**Uba5 – Ubiquitin-like modifier-activating enzyme 5 in Mus musculus (entries 1 to 159 of 319)**

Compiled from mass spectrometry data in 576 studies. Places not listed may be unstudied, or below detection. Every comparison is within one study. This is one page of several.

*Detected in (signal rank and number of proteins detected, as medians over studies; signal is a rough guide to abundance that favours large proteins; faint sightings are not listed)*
* pancreatic beta cells	#300 of 2700 (2 studies, 250 to 360)
* pancreas	#440 of 2700 (5 studies, 320 to 580)
* Paneth cells	#570 of 4600 (1 study)
* Paneth cells (Mus musculus with Salmonella enterica)	#600 of 4600 (1 study)
* pancreatic islets	#860 of 7200 (4 studies, 720 to 1500)
* submandibular gland	#710 of 3900 (1 study)
* lacrimal gland	#450 of 1500 (1 study)
* midbrain	#1000 of 5100 (1 study)
* calvarial osteoblasts	#1200 of 4800 (1 study)
* sublingual gland	#1100 of 3900 (1 study)
* cardiac outflow tract	#1400 of 6200 (1 study)
* cortico-hippocampal neurons	#1100 of 3800 (1 study)
* blood myeloid cells	#1400 of 6000 (1 study)
* IMG microglial cells	#1600 of 7700 (2 studies, 1400 to 1900)
* thoracic aorta	#1700 of 7900 (1 study)
* pericytes	#1400 of 5000 (1 study)
* skin fibroblasts	#1400 of 5400 (1 study)
* hypothalamus	#1400 of 5000 (8 studies, middle half 1100 to 1700)
* C2C12 cells	#1600 of 6100 (2 studies, 1300 to 1800)
* pancreatic epithelial cells	#1500 of 5400 (1 study)
* primary myoblasts	#1600 of 6000 (1 study)
* thalamus	#2000 of 8800 (1 study)
* iKras PDAC cells	#1500 of 5100 (1 study)
* gastric epithelial cells	#1400 of 4400 (1 study)
* cortex	#1400 of 4200 (3 studies, 1400 to 3300)
* corpus callosum	#1600 of 5100 (2 studies, 1000 to 2100)
* liver endothelial cells	#1400 of 4100 (1 study)
* bone marrow-derived dendritic cells	#1300 of 3200 (1 study)
* hippocampal neurons	#1900 of 7300 (2 studies, 1200 to 2700)
* sciatic nerve	#1700 of 5500 (6 studies, 1400 to 2700)
* adipose tissue	#1900 of 6500 (1 study)
* brainstem	#1600 of 5000 (2 studies, 1300 to 2000)
* frontal cortex	#1500 of 4200 (1 study)
* prostate	#1300 of 3100 (2 studies, 1300 to 1400)
* cortical neurons (Mus musculus with West Nile virus)	#1700 of 4800 (1 study)
* spinal cord	#1400 of 3400 (4 studies, 1300 to 1600)
* neuroblastoma tumor	#2200 of 8200 (2 studies, 1800 to 2600)
* cardiac endothelial cells	#1100 of 2100 (1 study)
* C2C12 myoblasts	#1000 of 1700 (1 study)
* peritoneal macrophages	#2000 of 6800 (1 study)
* aortic arch	#1000 of 1700 (1 study)
* muscle	#1500 of 3500 (1 study)
* hippocampus	#1700 of 4500 (36 studies, middle half 1500 to 2000)
* cerebellum	#1500 of 3600 (9 studies, middle half 1300 to 1600)
* dorsal root ganglion	#2400 of 8800 (2 studies, 2200 to 2600)
* neocortex	#1800 of 5100 (1 study)
* gonadal adipose tissue	#2100 of 6400 (1 study)
* granulosa cells	#1500 of 3200 (1 study)
* microglia	#1900 of 5600 (10 studies, middle half 1700 to 2100)
* Hoxb8-derived macrophages	#1900 of 5100 (2 studies, 1500 to 2200)
* lens	#1400 of 3100 (2 studies, 1200 to 1700)
* induced regulatory T cells	#1600 of 3800 (1 study)
* large intestine	#2200 of 7300 (1 study)
* brain	#1900 of 5400 (39 studies, middle half 1700 to 2400)
* lens fiber cells	#1300 of 2300 (1 study)
* RAW264.7 cells	#1900 of 5300 (3 studies, 1900 to 2600)
* 3T3-L1 adipocytes	#1500 of 3000 (1 study)
* forebrain	#2400 of 7600 (1 study)
* cultured microglia	#2300 of 7000 (1 study)
* bone marrow-derived macrophages	#2000 of 5600 (10 studies, middle half 1900 to 2100)
* MIN6 cells	#2000 of 5600 (2 studies, 850 to 3200)
* activated T cells	#1300 of 2300 (1 study)
* stomach	#2400 of 7700 (3 studies, 1800 to 3700)
* glomeruli	#2700 of 9700 (1 study)
* cancer-associated fibroblasts	#2000 of 5500 (1 study)
* MutuDC cells	#2200 of 6400 (1 study)
* spleen	#2300 of 7000 (10 studies, middle half 1900 to 3000)
* nucleus accumbens	#2000 of 5400 (1 study)
* cortical neurons	#2100 of 5500 (7 studies, 1400 to 2400)
* natural killer cells	#1900 of 4600 (2 studies, 1700 to 2100)
* NIH-3T3 cells	#2100 of 5300 (6 studies, 1700 to 3700)
* peripheral nerve	#1500 of 2900 (1 study)
* spinal cord macrophages	#2600 of 8400 (1 study)
* striatum	#2100 of 5700 (7 studies, 1100 to 3900)
* lung	#2200 of 6000 (16 studies, middle half 1700 to 2700)
* lung adenocarcinoma cells	#2100 of 5500 (1 study)
* embryonic fibroblasts	#2300 of 6400 (22 studies, middle half 1800 to 2600)
* E0771 cells	#2200 of 6000 (1 study)
* spinal cord neural stem cells	#2100 of 5400 (1 study)
* colon	#1800 of 4100 (8 studies, middle half 1500 to 2800)
* bone marrow	#2500 of 7600 (2 studies, 2000 to 3000)
* primary neurons	#2800 of 9200 (1 study)
* hippocampal CA pyramidal cell layer	#1800 of 3800 (1 study)
* soleus muscle	#2000 of 4500 (4 studies, 1400 to 2800)
* BV-2 cells	#2300 of 6200 (3 studies, 2200 to 2300)
* ML-1 cells	#2400 of 7000 (1 study)
* Hepa 1-6 cells	#2300 of 6100 (2 studies, 1900 to 2700)
* cerebral cortex	#2000 of 4500 (15 studies, middle half 1600 to 2300)
* brain endothelial cells	#2100 of 4900 (4 studies, 2000 to 2500)
* activated CD4+ T cells	#2000 of 4600 (2 studies, 1600 to 2400)
* astrocytes	#2400 of 6800 (2 studies, 2200 to 2600)
* preosteoclasts	#2200 of 5600 (1 study)
* rectus femoris muscle	#1500 of 2700 (1 study)
* ovary	#2600 of 7900 (1 study)
* prefrontal cortex	#2200 of 5600 (4 studies, 1800 to 2500)
* liver	#2100 of 5200 (70 studies, middle half 1700 to 2600)
* intestinal crypts	#1900 of 4100 (1 study)
* lung tumor-derived cells	#1400 of 2000 (1 study)
* ileum	#2300 of 6100 (1 study)
* paw skin	#2500 of 6900 (2 studies, 2200 to 2800)
* epididymal white adipose tissue	#2200 of 5500 (4 studies, 1400 to 2700)
* ventral tegmental area	#1700 of 3200 (1 study)
* visceral adipose tissue	#2400 of 6400 (2 studies, 2200 to 2600)
* embryonic cerebral cortex	#2400 of 6200 (2 studies, 1800 to 3000)
* subcutaneous white adipose tissue	#2400 of 6100 (3 studies, 2200 to 2900)
* Ba/F3 cells	#2200 of 5300 (2 studies, 2000 to 2400)
* mixed forebrain culture	#1800 of 3300 (1 study)
* pre-B cells	#1700 of 3000 (2 studies, 1400 to 2000)
* bone marrow-derived macrophages (Mus musculus with Mycobacterium avium)	#1400 of 2100 (1 study)
* thymus	#2800 of 7900 (2 studies, 2300 to 3200)
* olfactory bulb	#1900 of 3600 (3 studies, 1100 to 4700)
* alveolar macrophages	#2000 of 4000 (1 study)
* B16 cells	#2400 of 5600 (1 study)
* lung fibroblasts	#2700 of 7100 (1 study)
* blood progenitor cells	#2900 of 8300 (1 study)
* lung tumor	#2200 of 5000 (2 studies, 1800 to 2700)
* BMA3.1A7 cells	#2400 of 5500 (1 study)
* bone marrow neutrophils	#2000 of 3800 (2 studies, 1600 to 2400)
* B cells	#2600 of 6800 (2 studies, 2400 to 2900)
* aorta	#2100 of 4400 (3 studies, 1800 to 2900)
* quadriceps muscle	#2100 of 4000 (1 study)
* bEnd.3 cells	#2400 of 5300 (2 studies, 2300 to 2500)
* cortical thymic epithelial cells	#1800 of 2900 (1 study)
* heart infarct border zone	#1800 of 2900 (1 study)
* osteoclasts	#1900 of 3400 (1 study)
* left atrium	#2400 of 5300 (2 studies, 2200 to 2600)
* inhibitory forebrain neurons	#2000 of 3800 (1 study)
* mammary tumor cells	#1700 of 2700 (1 study)
* kidney	#2500 of 5800 (20 studies, middle half 2100 to 3000)
* subcutaneous adipose tissue	#2600 of 6200 (2 studies, 2300 to 3000)
* immortalized bone marrow-derived macrophages	#2400 of 5100 (3 studies, 1400 to 2800)
* small cell lung cancer cells	#2600 of 5700 (1 study)
* T cells	#2800 of 6800 (2 studies, 2500 to 3100)
* CD8+ T cells	#2800 of 6700 (11 studies, middle half 2300 to 3200)
* neural stem cells	#2700 of 6500 (2 studies, 2500 to 3000)
* nucleus pulposus	#2200 of 4300 (1 study)
* Th17 cells	#1900 of 3100 (1 study)
* activated splenocytes	#2400 of 5000 (1 study)
* spermatocytes	#2900 of 7000 (1 study)
* distal colon	#2600 of 6000 (1 study)
* leukemia stem cells	#2700 of 6100 (2 studies, 2100 to 3300)
* peritoneal exudate cells	#2400 of 4700 (1 study)
* somites	#3000 of 7500 (1 study)
* fibroblasts	#2800 of 6400 (2 studies, 2500 to 3000)
* testis	#2700 of 5900 (7 studies, 1600 to 3300)
* lung neutrophils	#2200 of 4000 (2 studies, 2000 to 2300)
* Th2 cells	#3000 of 7200 (2 studies, 2300 to 3600)
* small intestine	#2700 of 6000 (2 studies, 1900 to 3500)
* neural progenitor cells	#2400 of 4600 (2 studies, 1200 to 3500)
* MPC3 cells	#1800 of 2500 (1 study)
* LLC cells	#2600 of 5500 (1 study)
* CD4+ T cells	#3000 of 7100 (7 studies, 2200 to 4200)
* gastruloids	#2500 of 5000 (1 study)
* naive CD4+ T cells	#2300 of 4200 (2 studies, 2200 to 2300)
* retinal progenitor cells	#2500 of 4700 (1 study)
* anterior presomitic mesoderm	#3100 of 7500 (1 study)
* tenocytes	#2800 of 6200 (1 study)
* cultured hippocampal neurons	#2400 of 4400 (1 study)
* retina	#2600 of 5400 (6 studies, 2100 to 3100)